## Proteome of human seminal plasma from healthy fertile men (1 to 388 of 777)

Semen from healthy, normozoospermic fertile men was centrifuged to pellet the spermatozoa, and the supernatant (seminal plasma) was analysed by label-free shotgun proteomics. Seminal plasma is the fluid made by the epididymis, seminal vesicles, prostate and bulbourethral glands, and it supports sperm maturation and motility. Spectral counting (NSAF) estimates relative molar abundance.

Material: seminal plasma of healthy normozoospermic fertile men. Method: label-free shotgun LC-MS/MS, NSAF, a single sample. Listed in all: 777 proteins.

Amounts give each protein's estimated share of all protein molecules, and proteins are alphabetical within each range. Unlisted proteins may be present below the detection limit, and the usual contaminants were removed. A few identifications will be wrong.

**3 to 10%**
gene	description
ACP3	Prostatic acid phosphatase
SEMG1	Semenogelin-1
SEMG2	Semenogelin-2

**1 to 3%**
gene	protein_name
AZGP1	Zinc-alpha-2-glycoprotein
CLU	Clusterin (Fragment) (H0YC35_HUMAN)
CPE	Carboxypeptidase E
CRISP1	Cysteine-rich secretory protein 1
CST3	Cystatin-C
CST4	Cystatin-S
MSMB	Beta-microseminoprotein
NPC2	Epididymal secretory protein E1 (Fragment) (H0YIZ1_HUMAN)
TIMP1	Metalloproteinase inhibitor 1

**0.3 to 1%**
gene	protein
A0A024R6I7	Alpha-1-antitrypsin (A0A024R6I7_HUMAN)
A0A0A0MTN3	Glutathione S-transferase (A0A0A0MTN3_HUMAN)
ACTB	Actin, cytoplasmic 1 (Fragment) (A0A2R8Y793_HUMAN)
B2M	Beta-2-microglobulin
CAMP	Cathelicidin antimicrobial peptide (J3KNB4_HUMAN)
CKB	Creatine kinase B-type
CST1	Cystatin-SN
ECM1	Extracellular matrix protein 1
EDDM3B	Epididymal secretory protein E3-beta
ENO1	2-phospho-D-glycerate hydro-lyase (A0A2R8Y6G6_HUMAN)
FN1	Fibronectin
GAPDH	Glyceraldehyde-3-phosphate dehydrogenase
GSTM3	Glutathione S-transferase Mu 3
GSTP1	Glutathione S-transferase P
H0YAM0	Carboxypeptidase E (Fragment) (H0YAM0_HUMAN)
H2BC1	Histone H2B type 1-A
H4C1	Histone H4
HBB	Hemoglobin subunit beta
IDH1	Isocitrate dehydrogenase [NADP] cytoplasmic
IGKC	Immunoglobulin kappa constant (Fragment) (A0A5H1ZRQ3_HUMAN)
KLK2	Kallikrein-2
LDHC	L-lactate dehydrogenase (F5H245_HUMAN)
LGALS3BP	Galectin-3-binding protein
LPL	Lipoprotein lipase
LTF	Lactotransferrin (Fragment) (E7EQB2_HUMAN)
MIF	Macrophage migration inhibitory factor
PARK7	Parkinson disease protein 7 (K7ELW0_HUMAN)
PATE1	Prostate and testis expressed protein 1
PEBP1	Phosphatidylethanolamine-binding protein 1
PEBP4	Phosphatidylethanolamine-binding protein 4
PGC	Gastricsin
PPIA	Peptidyl-prolyl cis-trans isomerase A
PRDX6	Peroxiredoxin-6
PRSS8	Prostasin
PTGDS	Prostaglandin-H2 D-isomerase
SERPINA1	Alpha-1-antitrypsin
SERPINA5	Plasma serine protease inhibitor
SLPI	Antileukoproteinase
SOD3	Extracellular superoxide dismutase [Cu-Zn]
SORD	Sorbitol dehydrogenase
SPINT3	Kunitz-type protease inhibitor 3
SPON2	Spondin-2
TGM4	Protein-glutamine gamma-glutamyltransferase 4
TIMP2	Metalloproteinase inhibitor 2
TPI1	Triosephosphate isomerase

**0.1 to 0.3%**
gene	description
A0A0G2JN42	Mucin-6 (A0A0G2JN42_HUMAN)
A0A0G2JNJ8	Mucin-6 (A0A0G2JNJ8_HUMAN)
ACR	Acrosin
ACTG1	Actin, cytoplasmic 2 (J3KT65_HUMAN)
ADH5	Alcohol dehydrogenase class-3
AGA	N(4)-(beta-N-acetylglucosaminyl)-L-asparaginase
AHCY	Adenosylhomocysteinase
AKAP4	A-kinase anchor protein 4
AKR1A1	Aldo-keto reductase family 1 member A1
AKR1B1	Aldo-keto reductase family 1 member B1
ALAD	Delta-aminolevulinic acid dehydratase
ALDH1A1	Aldehyde dehydrogenase 1A1
ANPEP	Aminopeptidase N
ANXA1	Annexin A1
ANXA3	Annexin (D6RA82_HUMAN)
ANXA4	Annexin A4
APCS	Serum amyloid P-component
ARF6	ADP-ribosylation factor 6
ASRGL1	Isoaspartyl peptidase/L-asparaginase
B4GALT1	Beta-1,4-galactosyltransferase 1
B4GAT1	Beta-1,4-glucuronyltransferase 1
BSPH1	Binder of sperm protein homolog 1
CA2	Carbonic anhydrase 2
CA4	Carbonic anhydrase 4
CAP1	Adenylyl cyclase-associated protein 1
CBR1	Carbonyl reductase [NADPH] 1
CCT2	T-complex protein 1 subunit beta
CD38	ADP-ribosyl cyclase/cyclic ADP-ribose hydrolase 1
CD59	CD59 glycoprotein (Fragment) (A0A2U3TZL5_HUMAN)
CDC42	Cell division control protein 42 homolog
CLIC1	Chloride intracellular channel protein 1
CNDP2	Cytosolic non-specific dipeptidase
CPVL	Probable serine carboxypeptidase CPVL
CRISP2	Cysteine-rich secretory protein 2
CRISP3	Cysteine-rich secretory protein 3 (J3KPA1_HUMAN)
CST2	Cystatin-SA
CST6	Cystatin-M
CUTA	Protein CutA
CYB5R2	NADH-cytochrome b5 reductase 2
CYCS	Cytochrome c (Fragment) (C9JFR7_HUMAN)
DCXR	L-xylulose reductase
DDAH1	N(G),N(G)-dimethylarginine dimethylaminohydrolase 1
DEFB129	Beta-defensin 129
DNAJB9	DnaJ homolog subfamily B member 9
E7EQR4	Ezrin (E7EQR4_HUMAN)
E9PK76	Amyloid beta precursor-like protein 2 (E9PK76_HUMAN)
EDDM3A	Epididymal secretory protein E3-alpha
EEF1G	Elongation factor 1-gamma
FAM3B	Protein FAM3B
FBP1	Fructose-bisphosphatase (A0A3B3IUC7_HUMAN)
FSTL1	Follistatin-related protein 1
FUCA1	Tissue alpha-L-fucosidase
GAPDHS	Glyceraldehyde-3-phosphate dehydrogenase, testis-specific
GDI1	Rab GDP dissociation inhibitor alpha
GDI2	Rab GDP dissociation inhibitor beta
GLIPR2	Golgi-associated plant pathogenesis-related protein 1
GLO1	Lactoylglutathione lyase
GNAI2	Guanine nucleotide-binding protein G(i) subunit alpha-2
GNB1	Guanine nucleotide-binding protein G(I)/G(S)/G(T) subunit beta-1 (B3KVK2_HUMAN)
GNB2	Guanine nucleotide-binding protein G(I)/G(S)/G(T) subunit beta-2 (E7EP32_HUMAN)
GOT1	Aspartate aminotransferase, cytoplasmic
GPD1L	Glycerol-3-phosphate dehydrogenase 1-like protein
GPI	Glucose-6-phosphate isomerase (A0A2U3TZU2_HUMAN)
GSTM1	Glutathione transferase (E7EWW9_HUMAN)
GSTT1	Glutathione S-transferase theta-1
HBA1	Alpha-globin (G3V1N2_HUMAN)
HEBP2	Heme-binding protein 2
HEXB	Beta-hexosaminidase subunit beta
HGD	Homogentisate 1,2-dioxygenase
HINT1	Adenosine 5'-monophosphoramidase HINT1
HPRT1	Hypoxanthine-guanine phosphoribosyltransferase
HPX	Hemopexin
HSP90AA1	Heat shock protein HSP 90-alpha
HSP90AA2P	Heat shock protein HSP 90-alpha A2
HSP90AB1	Heat shock protein HSP 90-beta
HSPA1B	Heat shock 70 kDa protein 1B (A0A0G2JIW1_HUMAN)
HSPA2	Heat shock-related 70 kDa protein 2
IGFBP2	Insulin-like growth factor-binding protein 2
IGHA1	Immunoglobulin heavy constant alpha 1
IGHA2	Immunoglobulin heavy constant alpha 2 (Fragment) (A0A0G2JMB2_HUMAN)
IGHG2	Immunoglobulin heavy constant gamma 2
IGLC7	Immunoglobulin lambda constant 7 (Fragment) (A0A5H1ZRQ7_HUMAN)
ITM2B	Integral membrane protein 2 (A0A3B3IUC0_HUMAN)
LCN2	Neutrophil gelatinase-associated lipocalin
LCP1	Plastin-2
LDHA	L-lactate dehydrogenase A chain
LDHB	L-lactate dehydrogenase (A0A5F9ZHM4_HUMAN)
LGALS3	Galectin-3
LGMN	Legumain
LIPA	Lysosomal acid lipase/cholesteryl ester hydrolase (A0A0A0MT32_HUMAN)
MDH1	Malate dehydrogenase (A0A5K1VW95_HUMAN)
MDH2	Malate dehydrogenase, mitochondrial
MMP2	72 kDa type IV collagenase
MMP7	Matrilysin
MPI	Mannose-6-phosphate isomerase (F5GX71_HUMAN)
NANS	N-acetylneuraminate-9-phosphate synthase
NAXE	NAD(P)H-hydrate epimerase
NDRG1	N-myc downstream-regulated gene 1 protein (Fragment) (A0A7I2ST14_HUMAN)
NME1	Nucleoside diphosphate kinase A
ORM1	Alpha-1-acid glycoprotein 1
ORM2	Alpha-1-acid glycoprotein 2
PCBD1	Pterin-4-alpha-carbinolamine dehydratase
PDIA3	Protein disulfide-isomerase A3
PFN1	Profilin (K7EJ44_HUMAN)
PGAM1	Phosphoglycerate mutase 1
PGAM2	Phosphoglycerate mutase 2
PGD	6-phosphogluconate dehydrogenase, decarboxylating
PGK1	Phosphoglycerate kinase 1
PGK2	Phosphoglycerate kinase 2
PI15	Peptidase inhibitor 15
PLA2G2A	Phospholipase A2 (A0A3B3IRX2_HUMAN)
PNP	Purine nucleoside phosphorylase
PPIAL4A	Peptidyl-prolyl cis-trans isomerase A-like 4A
PPIAL4F	Peptidyl-prolyl cis-trans isomerase (A0A0H2UH34_HUMAN)
PPIAL4H	Peptidyl-prolyl cis-trans isomerase A-like 4H
PPIC	Peptidyl-prolyl cis-trans isomerase C
PPP1CB	Serine/threonine-protein phosphatase PP1-beta catalytic subunit
PPP1R7	Protein phosphatase 1 regulatory subunit 7 (Fragment) (C9J177_HUMAN)
PRDX1	Peroxiredoxin-1 (Fragment) (A0A0A0MSI0_HUMAN)
PRDX5	Peroxiredoxin-5, mitochondrial
PSMA1	Proteasome subunit alpha type-1 (F5GX11_HUMAN)
PSMA3	Proteasome subunit alpha type-3
PSMA5	Proteasome subunit alpha type-5
PSMA6	Proteasome subunit alpha type (G3V295_HUMAN)
PSMB1	Proteasome subunit beta type-1
PSMB2	Proteasome subunit beta type-2
PSMB3	Proteasome subunit beta type-3
PSMB4	Proteasome subunit beta type-4
PSMB5	Proteasome subunit beta type-5
PSME1	Proteasome activator complex subunit 1
QSOX1	Sulfhydryl oxidase 1
RAB1A	Ras-related protein Rab-1A (E7END7_HUMAN)
RAB27B	Ras-related protein Rab-27B
RAB3A	Ras-related protein Rab-3A
RAB3B	Ras-related protein Rab-3B
RAB3D	Ras-related protein Rab-3D
RAB8A	Ras-related protein Rab-8A
RAC1	Ras-related C3 botulinum toxin substrate 1
REG3G	Regenerating islet-derived protein 3-gamma
RNASE4	Ribonuclease 4
RNH1	Ribonuclease inhibitor
ROPN1B	Ropporin-1B
S100A11	Protein S100-A11
S100A8	Protein S100-A8
S100A9	Protein S100-A9
SCPEP1	Retinoid-inducible serine carboxypeptidase
SELENBP1	Methanethiol oxidase
SERPINA3	Alpha-1-antichymotrypsin (G3V3A0_HUMAN)
SERPINA4	Kallistatin
SERPINI1	Neuroserpin
SFN	14-3-3 protein sigma
SIAE	Sialate O-acetylesterase
SIL1	Nucleotide exchange factor SIL1 (D6REA1_HUMAN)
SMS	Spermine synthase
SOD1	Superoxide dismutase [Cu-Zn]
TEX101	Testis-expressed protein 101
TF	Serotransferrin
TIMP3	Metalloproteinase inhibitor 3
TPP1	Tripeptidyl aminopeptidase (A0A804HJ17_HUMAN)
TXN	Thioredoxin
TXNDC17	Thioredoxin domain-containing protein 17 (I3L0K2_HUMAN)
VAT1	Synaptic vesicle membrane protein VAT-1 homolog
VWA1	von Willebrand factor A domain-containing protein 1
WFDC2	WAP four-disulfide core domain protein 2
YWHAE	14-3-3 protein epsilon
YWHAG	14-3-3 protein gamma
YWHAQ	14-3-3 protein theta
YWHAZ	14-3-3 protein zeta/delta (Fragment) (E7EX29_HUMAN)
ZG16B	Pancreatic adenocarcinoma up-regulated factor
ZPBP	Zona pellucida-binding protein 1

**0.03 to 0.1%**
gene	description
A0A0C4DGY8	Enolase-phosphatase E1 (A0A0C4DGY8_HUMAN)
A0A0D9SET8	F-actin-capping protein subunit alpha (A0A0D9SET8_HUMAN)
A0A1W2PS48	RuvB-like 2 (A0A1W2PS48_HUMAN)
ABHD14B	Protein ABHD14B (B4DQI4_HUMAN)
ACAT2	Acetyl-CoA acetyltransferase, cytosolic
ACLY	ATP-citrate synthase
ACP1	Low molecular weight phosphotyrosine protein phosphatase
ADAMTS1	A disintegrin and metalloproteinase with thrombospondin motifs 1 (A0A7I2V5J1_HUMAN)
AK1	Adenylate kinase isoenzyme 1
AKAP3	A-kinase anchor protein 3
ALDH1A3	Aldehyde dehydrogenase 1 family, member A3, isoform CRA_b (H0Y2X5_HUMAN)
ALDH9A1	4-trimethylaminobutyraldehyde dehydrogenase
ANXA11	Annexin A11
ANXA7	Annexin A7
AOC1	Diamine oxidase [copper-containing]
APOA1	Apolipoprotein A-I
ARSA	Arylsulfatase A (A0A0C4DFZ2_HUMAN)
ASS1	Argininosuccinate synthase
ATP5F1A	ATP synthase F(1) complex subunit alpha, mitochondrial
ATP5F1B	ATP synthase F(1) complex subunit beta, mitochondrial
ATP6AP2	ATPase H(+)-transporting lysosomal accessory protein 2 (A0A1B0GVW0_HUMAN)
BANF1	Barrier-to-autointegration factor
BLVRA	Biliverdin reductase A
BTD	Biotinidase
CA6	Carbonic anhydrase 6
CALR	Calreticulin (A0A7P0T861_HUMAN)
CANT1	Soluble calcium-activated nucleotidase 1
CAPN1	Calpain-1 catalytic subunit
CAPZA1	F-actin-capping protein subunit alpha-1
CAPZA2	F-actin-capping protein subunit alpha-2
CCT4	T-complex protein 1 subunit delta
CCT7	T-complex protein 1 subunit eta
CCT8	T-complex protein 1 subunit theta
CD63	CD63 antigen (F8VV56_HUMAN)
CHID1	Chitinase domain-containing protein 1
CIB1	Calcium and integrin-binding protein 1
CLIC4	Chloride intracellular channel protein 4
CLN5	Ceroid-lipofuscinosis neuronal protein 5 (Fragment) (A0A1B0GWI2_HUMAN)
CNP	2',3'-cyclic-nucleotide 3'-phosphodiesterase
COL6A2	Collagen alpha-2(VI) chain
CPQ	Carboxypeptidase Q
CPZ	Carboxypeptidase Z
CRISPLD1	Cysteine-rich secretory protein LCCL domain-containing 1
CRYL1	Crystallin, lambda 1, isoform CRA_c (A0A2R8Y4K2_HUMAN)
CSTB	Cystatin-B (A0A1W2PS52_HUMAN)
CTBS	Di-N-acetylchitobiase
DECR1	2,4-dienoyl-CoA reductase [(3E)-enoyl-CoA-producing], mitochondrial
DEFA1	Neutrophil defensin 1
DNASE1	Deoxyribonuclease-1
DPCD	Protein DPCD
DPEP3	Dipeptidase (A0A5F9ZHB4_HUMAN)
DPP4	Dipeptidyl peptidase 4 (A0A7I2V2R5_HUMAN)
DPP7	Dipeptidyl peptidase 2
E9PMN0	Ribonuclease inhibitor (E9PMN0_HUMAN)
E9PP27	EF-hand domain-containing protein (Fragment) (E9PP27_HUMAN)
EEF2	Elongation factor 2
ENO3	Beta-enolase (Fragment) (E5RG95_HUMAN)
ENOPH1	Enolase-phosphatase E1
EPDR1	Mammalian ependymin-related protein 1
ERP44	Endoplasmic reticulum resident protein 44
ESD	S-formylglutathione hydrolase
F8W8U9	Protein dopey-2 (Fragment) (F8W8U9_HUMAN)
FAM3D	Protein FAM3D
FKBP4	Peptidyl-prolyl cis-trans isomerase FKBP4
FMOD	Fibromodulin
FTH1	Ferritin (G3V192_HUMAN)
FTL	Ferritin light chain
FUCA2	Plasma alpha-L-fucosidase
FUT3	3-galactosyl-N-acetylglucosaminide 4-alpha-L-fucosyltransferase FUT3
FUT5	4-galactosyl-N-acetylglucosaminide 3-alpha-L-fucosyltransferase FUT5
GAA	Lysosomal alpha-glucosidase
GANAB	Neutral alpha-glucosidase AB
GDF15	Growth/differentiation factor 15
GGH	Gamma-glutamyl hydrolase
GGT1	Glutathione hydrolase 1 proenzyme (Fragment) (E7ET76_HUMAN)
GNAI1	Guanine nucleotide-binding protein G(i) subunit alpha-1
GNAI3	Guanine nucleotide-binding protein G(i) subunit alpha-3
GNPDA2	Glucosamine-6-phosphate deaminase 2
GSR	Glutathione reductase, mitochondrial
H0Y983	Cytosol aminopeptidase (Fragment) (H0Y983_HUMAN)
H2BK1	Histone H2B type 2-K1
HDDC2	5'-deoxynucleotidase HDDC2
HSP90AB2P	Putative heat shock protein HSP 90-beta 2
HSP90AB3P	Putative heat shock protein HSP 90-beta-3
HSPA13	Heat shock 70 kDa protein 13
HSPA5	78 kDa glucose-regulated protein (A0A7P0TB36_HUMAN)
HSPA8	Heat shock cognate 71 kDa protein (A8K7Q2_HUMAN)
IDI1	Isopentenyl-diphosphate Delta-isomerase 1
IGFBP4	Insulin-like growth factor-binding protein 4
LAMP2	Lysosome-associated membrane glycoprotein 2
LAP3	Cytosol aminopeptidase
LEFTY1	Left-right determination factor 1
LRG1	Leucine-rich alpha-2-glycoprotein
MAPK1	Mitogen-activated protein kinase 1
MATN2	Matrilin-2
METRN	Meteorin (Fragment) (I3L2T3_HUMAN)
MINPP1	Multiple inositol polyphosphate phosphatase 1
MPST	3-mercaptopyruvate sulfurtransferase
MSLN	Mesothelin
MT-CO2	Cytochrome c oxidase subunit 2
NEU1	Sialidase-1
NME3	Nucleoside diphosphate kinase 3
NUCB1	Nucleobindin-1
OAF	Out at first protein homolog
ODF1	Outer dense fiber protein 1
OLFM4	Olfactomedin-4
OS9	Protein OS-9
PAICS	Multifunctional protein ADE2 (Fragment) (E9PBS1_HUMAN)
PATE2	Prostate and testis expressed protein 2
PDIA6	Protein disulfide-isomerase A6
PEF1	Peflin
PGLS	6-phosphogluconolactonase (Fragment) (M0R261_HUMAN)
PITHD1	PITH domain-containing protein 1
PLA2G7	Platelet-activating factor acetylhydrolase
PLBD2	Putative phospholipase B-like 2
PLOD1	Procollagen-lysine,2-oxoglutarate 5-dioxygenase 1
PLPP1	Phospholipid phosphatase 1
PPA1	Inorganic pyrophosphatase
PRKAR1A	cAMP-dependent protein kinase type I-alpha regulatory subunit
PRSS22	Brain-specific serine protease 4
PSAT1	Phosphoserine aminotransferase
PSCA	Prostate stem cell antigen
PSMA2	Proteasome subunit alpha type (A0A024RA52_HUMAN)
PSME2	Proteasome activator complex subunit 2 (A0A087X1Z3_HUMAN)
PTGES3	Prostaglandin E synthase 3 (A0A087WYT3_HUMAN)
QPCT	Glutaminyl-peptide cyclotransferase
R4GMR2	Dipeptidyl peptidase 2 (Fragment) (R4GMR2_HUMAN)
RAB13	Ras-related protein Rab-13
RAB5A	Ras-related protein Rab-5A
RAB5B	Ras-related protein Rab-5B
RAC3	Ras-related C3 botulinum toxin substrate 3
RNASE12	Probable inactive ribonuclease-like protein 12
RNPEP	Aminopeptidase B (A6NKB8_HUMAN)
RPL12	Large ribosomal subunit protein uL11
RPL23	60S ribosomal protein L23 (B9ZVP7_HUMAN)
RPL24	60S ribosomal protein L24 (C9JNW5_HUMAN)
RPS8	Small ribosomal subunit protein eS8
RPSA	40S ribosomal protein SA (A0A0C4DG17_HUMAN)
RUVBL2	RuvB-like 2
SCCPDH	Saccharopine dehydrogenase-like oxidoreductase
SEMA3C	Semaphorin-3C
SERPINC1	Antithrombin-III
SH3BGRL3	SH3 domain-binding glutamic acid-rich-like protein 3 (Q5T123_HUMAN)
SPACA1	Sperm acrosome membrane-associated protein 1
SPACA9	Sperm acrosome-associated protein 9
SPANXB1	Sperm protein associated with the nucleus on the X chromosome B1
SPR	Sepiapterin reductase
ST6GAL1	Beta-galactoside alpha-2,6-sialyltransferase 1
SYT7	Synaptotagmin-7
TALDO1	Transaldolase
TCP1	T-complex protein 1 subunit alpha (E7EQR6_HUMAN)
TNFSF10	Tumor necrosis factor ligand superfamily member 10
TPT1	Translationally-controlled tumor protein (A0A0B4J2C3_HUMAN)
TSG101	Tumor susceptibility gene 101 protein (F5H442_HUMAN)
TSPAN1	Tetraspanin-1
UBE2L3	Ubiquitin-conjugating enzyme E2 L3
UBE2M	NEDD8-conjugating enzyme Ubc12
UGDH	UDP-glucose 6-dehydrogenase
VDAC3	Non-selective voltage-gated ion channel VDAC3
WFDC9	Protein WFDC9
YWHAB	14-3-3 protein beta/alpha

Prostatic acid phosphatase, the semenogelins, cystatins, zinc-alpha-2-glycoprotein and beta-microseminoprotein dominate, reflecting prostate and seminal vesicle secretion. Epididymal proteins such as CRISP1, NPC2 and EDDM3B are also prominent. Testis-specific LDHC and histones are present, indicating that some sperm cells or debris remain after centrifugation.